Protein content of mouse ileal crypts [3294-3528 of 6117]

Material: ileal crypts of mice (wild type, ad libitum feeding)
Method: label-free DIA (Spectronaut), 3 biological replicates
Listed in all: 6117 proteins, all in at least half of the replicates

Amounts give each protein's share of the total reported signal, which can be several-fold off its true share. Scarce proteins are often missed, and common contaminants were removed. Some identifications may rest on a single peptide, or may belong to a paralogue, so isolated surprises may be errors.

Rank	Gene name	Accession	Name	Amount (ppm)
3294	Tmem192	Q9CXT7	Transmembrane protein 192	34
3295	Rtf1	A2AQ19	RNA polymerase-associated protein RTF1 homolog	34
3296	Exoc3l4	Q6DIA2	Exocyst complex component 3-like protein 4	34
3297	Oas1a	P11928	2'-5'-oligoadenylate synthase 1A	34
3298	Thumpd1	Q99J36	THUMP domain-containing protein 1	34
3299	Cul2	Q9D4H8	Cullin-2	34
3300	Rsl24d1	Q99L28	Probable ribosome biogenesis protein RLP24	34
3301	Uqcc1	Q9CWU6	Ubiquinol-cytochrome c reductase complex assembly factor 1	34
3302	Ptprf	A2A8L5	Receptor-type tyrosine-protein phosphatase F	34
3303	Polr1d	P97304	DNA-directed RNA polymerases I and III subunit RPAC2	34
3304	Tes	P47226	Testin	34
3305	Rab8a	P55258	Ras-related protein Rab-8A	34
3306	Slc9a8	Q8R4D1	Sodium/hydrogen exchanger 8	34
3307	Lgr4	A2ARI4	Leucine-rich repeat-containing G-protein coupled receptor 4	34
3308	Tsr2	Q8C8T8	Pre-rRNA-processing protein TSR2 homolog	34
3309	Htatip2	Q9Z2G9	Protein HTATIP2	34
3310	Med20	Q9R0X0	Mediator of RNA polymerase II transcription subunit 20	34
3311	Acot9	Q9R0X4	Acyl-coenzyme A thioesterase 9, mitochondrial	34
3312	Helz	Q6DFV5	Probable helicase with zinc finger domain	34
3313	Rbm42	Q91V81	RNA-binding protein 42	34
3314	Arid1a	A2BH40	AT-rich interactive domain-containing protein 1A	34
3315	Nadk	P58058	NAD kinase	34
3316	Gtf2b	P62915	Transcription initiation factor IIB	34
3317	Scamp3	O35609	Secretory carrier-associated membrane protein 3	34
3318	Angel2	Q8K1C0	Protein angel homolog 2	34
3319	Prkg2	Q61410	cGMP-dependent protein kinase 2	34
3320	Cd2bp2	Q9CWK3	CD2 antigen cytoplasmic tail-binding protein 2	34
3321	Entpd7	Q3TCT4	Ectonucleoside triphosphate diphosphohydrolase 7	34
3322	Rcc1l	Q9CYF5	RCC1-like G exchanging factor-like protein	34
3323	Fbp1	Q9QXD6	Fructose-1,6-bisphosphatase 1	34
3324	Cdc40	Q9DC48	Pre-mRNA-processing factor 17	34
3325	Psmd10	Q9Z2X2	26S proteasome non-ATPase regulatory subunit 10	34
3326	Cmc2	Q8K199	COX assembly mitochondrial protein 2 homolog	34
3327	Dcun1d1	Q9QZ73	DCN1-like protein 1	34
3328	Nfyb	P63139	Nuclear transcription factor Y subunit beta	33
3329	Nudcd1	Q6PIP5	NudC domain-containing protein 1	33
3330	Exosc3	Q7TQK4	Exosome complex component RRP40	33
3331	Uck2	Q99PM9	Uridine-cytidine kinase 2	33
3332	Exog	Q8C163	Nuclease EXOG, mitochondrial	33
3333	Rdh5	O55240	Retinol dehydrogenase 5	33
3334	Nckap1	P28660	Nck-associated protein 1	33
3335	Gosr2	O35166	Golgi SNAP receptor complex member 2	33
3336	Atg7	Q9D906	Ubiquitin-like modifier-activating enzyme ATG7	33
3337	Slc26a6	Q8CIW6	Solute carrier family 26 member 6	33
3338	Slc52a3	Q9D6X5	Solute carrier family 52, riboflavin transporter, member 3	33
3339	Strn3	Q9ERG2	Striatin-3	33
3340	Irf3	P70671	Interferon regulatory factor 3	33
3341	Soat1	Q61263	Sterol O-acyltransferase 1	33
3342	Tmbim6	Q9D2C7	Bax inhibitor 1	33
3343	Ints1	Q6P4S8	Integrator complex subunit 1	33
3344	Ces1	Q8VCC2	Liver carboxylesterase 1	33
3345	Panx1	Q9JIP4	Pannexin-1	33
3346	Tnpo3	Q6P2B1	Transportin-3	33
3347	Vps26b	Q8C0E2	Vacuolar protein sorting-associated protein 26B	33
3348	Exoc8	Q6PGF7	Exocyst complex component 8	33
3349	Lsp1	P19973	Lymphocyte-specific protein 1	33
3350	Smad2	Q62432	Mothers against decapentaplegic homolog 2	33
3351	Thoc5	Q8BKT7	THO complex subunit 5 homolog	33
3352	Ppme1	Q8BVQ5	Protein phosphatase methylesterase 1	33
3353	Pam16	Q9CQV1	Mitochondrial import inner membrane translocase subunit TIM16	33
3354	Dnm1	P39053	Dynamin-1	33
3355	Noc2l	Q9WV70	Nucleolar complex protein 2 homolog	33
3356	mt-Nd2	P03893	NADH-ubiquinone oxidoreductase chain 2	33
3357	Wapl	Q65Z40	Wings apart-like protein homolog	33
3358	Hck	P08103	Tyrosine-protein kinase HCK	33
3359	Gcnt3	Q5JCT0	Beta-1,3-galactosyl-O-glycosyl-glycoprotein beta-1,6-N-acetylglucosaminyltransferase 3	33
3360	Sec14l2	Q99J08	SEC14-like protein 2	33
3361	Ten1	Q9D7K2	CST complex subunit TEN1	33
3362	Vps11	Q91W86	Vacuolar protein sorting-associated protein 11 homolog	33
3363	Sdc4	O35988	Syndecan-4	33
3364	Ciapin1	Q8WTY4	Anamorsin	33
3365	Cmtr1	Q9DBC3	Cap-specific mRNA (nucleoside-2'-O-)-methyltransferase 1	33
3366	Hsdl1	Q8BTX9	Inactive hydroxysteroid dehydrogenase-like protein 1	33
3367	Czib	Q8BHG2	CXXC motif containing zinc binding protein	33
3368	Spout1	Q3UHX9	28S rRNA (uridine-N(3))-methyltransferase	33
3369	Dph2	Q9CR25	2-(3-amino-3-carboxypropyl)histidine synthase subunit 2	33
3370	Ik	Q9Z1M8	Protein Red	33
3371	Fibp	Q9JI19	Acidic fibroblast growth factor intracellular-binding protein	33
3372	Cops2	P61202	COP9 signalosome complex subunit 2	33
3373	Slc30a5	Q8R4H9	Proton-coupled zinc antiporter SLC30A5	33
3374	Sarg	Q8BI29	Specifically androgen-regulated gene protein	33
3375	Krr1	Q8BGA5	KRR1 small subunit processome component homolog	33
3376	Tada1	Q99LM9	Transcriptional adapter 1	33
3377	Esrra	O08580	Steroid hormone receptor ERR1	33
3378	Trappc11	B2RXC1	Trafficking protein particle complex subunit 11	33
3379	Smpd4	Q6ZPR5	Sphingomyelin phosphodiesterase 4	33
3380	Cavin1	O54724	Caveolae-associated protein 1	33
3381	Mcee	Q9D1I5	Methylmalonyl-CoA epimerase, mitochondrial	33
3382	Taok3	Q8BYC6	Serine/threonine-protein kinase TAO3	33
3383	Acap2	Q6ZQK5	Arf-GAP with coiled-coil, ANK repeat and PH domain-containing protein 2	33
3384	Trappc1	Q5NCF2	Trafficking protein particle complex subunit 1	33
3385	Pla2g4a	P47713	Cytosolic phospholipase A2	33
3386	Abcc3	B2RX12	ATP-binding cassette sub-family C member 3	33
3387	Epb41l5	Q8BGS1	Band 4.1-like protein 5	33
3388	Irgq	Q8VIM9	Immunity-related GTPase family Q protein	33
3389	Smap2	Q7TN29	Stromal membrane-associated protein 2	33
3390	Stag2	O35638	Cohesin subunit SA-2	33
3391	Pds5b	Q4VA53	Sister chromatid cohesion protein PDS5 homolog B	33
3392	Ube2h	P62257	Ubiquitin-conjugating enzyme E2 H	33
3393	Arfgap1	Q9EPJ9	ADP-ribosylation factor GTPase-activating protein 1	32
3394	Xrcc5	P27641	X-ray repair cross-complementing protein 5	32
3395	Psmd5	Q8BJY1	26S proteasome non-ATPase regulatory subunit 5	32
3396	Ptpmt1	Q66GT5	Phosphatidylglycerophosphatase and protein-tyrosine phosphatase 1	32
3397	Fhl2	O70433	Four and a half LIM domains protein 2	32
3398	Gltp	Q9JL62	Glycolipid transfer protein	32
3399	Sgpp1	Q9JI99	Sphingosine-1-phosphate phosphatase 1	32
3400	Ddc	O88533	Aromatic-L-amino-acid decarboxylase	32
3401	Nvl	Q9DBY8	Nuclear valosin-containing protein-like	32
3402	Acbd5	Q5XG73	Acyl-CoA-binding domain-containing protein 5	32
3403	Dmxl1	Q6PNC0	DmX-like protein 1	32
3404	Akap8	Q9DBR0	A-kinase anchor protein 8	32
3405	Ascc3	E9PZJ8	Activating signal cointegrator 1 complex subunit 3	32
3406	Igbp1	Q61249	Immunoglobulin-binding protein 1	32
3407	Gatad2b	Q8VHR5	Transcriptional repressor p66-beta	32
3408	Asph	Q8BSY0	Aspartyl/asparaginyl beta-hydroxylase	32
3409	Tmem160	Q9D938	Transmembrane protein 160	32
3410	Setd3	Q91WC0	Actin-histidine N-methyltransferase	32
3411	Lmod1	Q8BVA4	Leiomodin-1	32
3412	Nsdhl	Q9R1J0	Sterol-4-alpha-carboxylate 3-dehydrogenase, decarboxylating	32
3413	Med16	Q6PGF3	Mediator of RNA polymerase II transcription subunit 16	32
3414	Chp1	P61022	Calcineurin B homologous protein 1	32
3415	Glmp	Q9JHJ3	Glycosylated lysosomal membrane protein	32
3416	Clns1a	Q61189	Methylosome subunit pICln	32
3417	Elp2	Q91WG4	Elongator complex protein 2	32
3418	Pcyox1l	Q8C7K6	Prenylcysteine oxidase 1-like	32
3419	Pold3	Q9EQ28	DNA polymerase delta subunit 3	32
3420	Mta3	Q924K8	Metastasis-associated protein MTA3	32
3421	Rpia	P47968	Ribose-5-phosphate isomerase	32
3422	Golt1b	Q9CR60	Vesicle transport protein GOT1B	32
3423	Babam2	Q8K3W0	BRISC and BRCA1-A complex member 2	32
3424	Paf1	Q8K2T8	RNA polymerase II-associated factor 1 homolog	32
3425	Cmtm6	Q9CZ69	CKLF-like MARVEL transmembrane domain-containing protein 6	32
3426	Mrps16	Q9CPX7	Small ribosomal subunit protein bS16m	32
3427	Hgs	Q99LI8	Hepatocyte growth factor-regulated tyrosine kinase substrate	32
3428	Ube2d3/Ube2d2	P61079	Ubiquitin-conjugating enzyme E2 D3	32
3429	Memo1	Q91VH6	Protein MEMO1	32
3430	Oxnad1	Q8VE38	Oxidoreductase NAD-binding domain-containing protein 1	32
3431	Dnajc25	A2ALW5	DnaJ homolog subfamily C member 25	32
3432	Mapk8	Q91Y86	Mitogen-activated protein kinase 8	32
3433	Gpld1	O70362	Phosphatidylinositol-glycan-specific phospholipase D	32
3434	Jagn1	Q5XKN4	Protein jagunal homolog 1	32
3435	Cyp4b1	Q64462	Cytochrome P450 4B1	32
3436	Clca2	Q8BG22	Calcium-activated chloride channel regulator 2	32
3437	Nr3c1	P06537	Glucocorticoid receptor	32
3438	Ppp2cb	P62715	Serine/threonine-protein phosphatase 2A catalytic subunit beta isoform	32
3439	Phyh	O35386	Phytanoyl-CoA dioxygenase, peroxisomal	32
3440	Vmp1	Q99KU0	Vacuole membrane protein 1	32
3441	Hook1	Q8BIL5	Protein Hook homolog 1	32
3442	Gys1	Q9Z1E4	Glycogen [starch] synthase, muscle	32
3443	Psme4	Q5SSW2	Proteasome activator complex subunit 4	32
3444	Lmf1	Q3U3R4	Lipase maturation factor 1	32
3445	Commd5	Q8R395	COMM domain-containing protein 5	32
3446	Uba6	Q8C7R4	Ubiquitin-like modifier-activating enzyme 6	32
3447	Rnf170	Q8CBG9	E3 ubiquitin-protein ligase RNF170	32
3448	Nags	Q8R4H7	N-acetylglutamate synthase, mitochondrial	32
3449	Gata6	Q61169	Transcription factor GATA-6	32
3450	Ppp1r10	Q80W00	Serine/threonine-protein phosphatase 1 regulatory subunit 10	32
3451	Cert1	Q9EQG9	Ceramide transfer protein	32
3452	Tnks	Q6PFX9	Poly [ADP-ribose] polymerase tankyrase-1	32
3453	Slc35f2	Q7TML3	Solute carrier family 35 member F2	32
3454	Srek1	Q8BZX4	Splicing regulatory glutamine/lysine-rich protein 1	32
3455	Eed	Q921E6	Polycomb protein EED	32
3456	Chmp6	P0C0A3	Charged multivesicular body protein 6	32
3457	Nol7	Q9D7Z3	U3 small nucleolar RNA-associated protein NOL7	32
3458	Yy1	Q00899	Transcriptional repressor protein YY1	32
3459	Rbbp5	Q8BX09	Retinoblastoma-binding protein 5	32
3460	Bcl2l15	Q08ED0	Bcl-2-like protein 15	32
3461	Crnkl1	P63154	Crooked neck-like protein 1	32
3462	Hddc2	Q3SXD3	5'-deoxynucleotidase HDDC2	32
3463	Atp6ap1	Q9R1Q9	V-type proton ATPase subunit S1	31
3464	D17h6s53e	Q9Z1R4	Uncharacterized protein C6orf47 homolog	31
3465	Maob	Q8BW75	Amine oxidase [flavin-containing] B	31
3466	Nos2	P29477	Nitric oxide synthase, inducible	31
3467	Nat2	P50295	Arylamine N-acetyltransferase 2	31
3468	Lancl1	O89112	Glutathione S-transferase LANCL1	31
3469	Nelfa	Q8BG30	Negative elongation factor A	31
3470	Mrpl42	Q9CPV3	Large ribosomal subunit protein mL42	31
3471	Timm10b	Q9WV96	Mitochondrial import inner membrane translocase subunit Tim10 B	31
3472	Cirbp	P60824	Cold-inducible RNA-binding protein	31
3473	Scaf8	Q6DID3	SR-related and CTD-associated factor 8	31
3474	Ralb	Q9JIW9	Ras-related protein Ral-B	31
3475	Ankrd13a	Q80UP5	Ankyrin repeat domain-containing protein 13A	31
3476	Txnrd3	Q99MD6	Thioredoxin reductase 3	31
3477	Trappc2l	Q9JME7	Trafficking protein particle complex subunit 2-like protein	31
3478	Smn1	P97801	Survival motor neuron protein	31
3479	Coasy	Q9DBL7	Bifunctional coenzyme A synthase	31
3480	Rrs1	Q9CYH6	Ribosome biogenesis regulatory protein homolog	31
3481	Gorab	Q8BRM2	RAB6-interacting golgin	31
3482	Znf622	Q91VY9	Cytoplasmic 60S subunit biogenesis factor ZNF622	31
3483	Ndufaf4	Q9D1H6	NADH dehydrogenase [ubiquinone] 1 alpha subcomplex assembly factor 4	31
3484	Slc7a8	Q9QXW9	Large neutral amino acids transporter small subunit 2	31
3485	Dus3l	Q91XI1	tRNA-dihydrouridine(47) synthase [NAD(P)(+)]-like	31
3486	Ergic3	Q9CQE7	Endoplasmic reticulum-Golgi intermediate compartment protein 3	31
3487	Suds3	Q8BR65	Sin3 histone deacetylase corepressor complex component SDS3	31
3488	Nudcd3	Q8R1N4	NudC domain-containing protein 3	31
3489	Ppp6r3	Q922D4	Serine/threonine-protein phosphatase 6 regulatory subunit 3	31
3490	Trappc13	Q3TIR1	Trafficking protein particle complex subunit 13	31
3491	Fahd2a	Q3TC72	Oxaloacetate tautomerase Fahd2a, mitochondrial	31
3492	Kit	P05532	Mast/stem cell growth factor receptor Kit	31
3493	IntS13	Q8QZV7	Integrator complex subunit 13	31
3494	Gstz1	Q9WVL0	Maleylacetoacetate isomerase	31
3495	Clec2h	Q8C1T8	C-type lectin domain family 2 member H	31
3496	Ddx41	Q91VN6	Probable ATP-dependent RNA helicase DDX41	31
3497	Stk3	Q9JI10	Serine/threonine-protein kinase 3	31
3498	Mrps9	Q9D7N3	Small ribosomal subunit protein uS9m	31
3499	Galnt10	Q6P9S7	Polypeptide N-acetylgalactosaminyltransferase 10	31
3500	Syap1	Q9D5V6	Synapse-associated protein 1	31
3501	Ldb3	Q9JKS4	LIM domain-binding protein 3	31
3502	Wdr46	Q9Z0H1	WD repeat-containing protein 46	31
3503	Cog2	Q921L5	Conserved oligomeric Golgi complex subunit 2	31
3504	Ncapd2	Q8K2Z4	Condensin complex subunit 1	31
3505	Apaf1	O88879	Apoptotic protease-activating factor 1	31
3506	Plrg1	Q922V4	Pleiotropic regulator 1	31
3507	Ccl9	P51670	C-C motif chemokine 9	31
3508	Tmem87a	Q8BXN9	Transmembrane protein 87A	31
3509	Ca13	Q9D6N1	Carbonic anhydrase 13	31
3510	Stk38l	Q7TSE6	Serine/threonine-protein kinase 38-like	31
3511	Naa10	Q9QY36	N-alpha-acetyltransferase 10	31
3512	Ccdc51	Q3URS9	Mitochondrial potassium channel	31
3513	Ftl1	P29391	Ferritin light chain 1	31
3514	Nudt12	Q9DCN1	NAD-capped RNA hydrolase NUDT12	31
3515	Ints5	Q8CHT3	Integrator complex subunit 5	31
3516	Wbp11	Q923D5	WW domain-binding protein 11	31
3517	Mta1	Q8K4B0	Metastasis-associated protein MTA1	31
3518	Flrt2	Q8BLU0	Leucine-rich repeat transmembrane protein FLRT2	31
3519	Cog4	Q8R1U1	Conserved oligomeric Golgi complex subunit 4	31
3520	Ccdc93	Q7TQK5	Coiled-coil domain-containing protein 93	31
3521	Golga7	Q91W53	Golgin subfamily A member 7	31
3522	Sirt5	Q8K2C6	NAD-dependent protein deacylase sirtuin-5, mitochondrial	31
3523	Tpk1	Q9R0M5	Thiamine pyrophosphokinase 1	30
3524	Hsdl2	Q2TPA8	Hydroxysteroid dehydrogenase-like protein 2	30
3525	Ipo7	Q9EPL8	Importin-7	30
3526	Cog6	Q8R3I3	Conserved oligomeric Golgi complex subunit 6	30
3527	Atp2c1	Q80XR2	Calcium-transporting ATPase type 2C member 1	30
3528	Bag4	Q8CI61	BAG family molecular chaperone regulator 4	30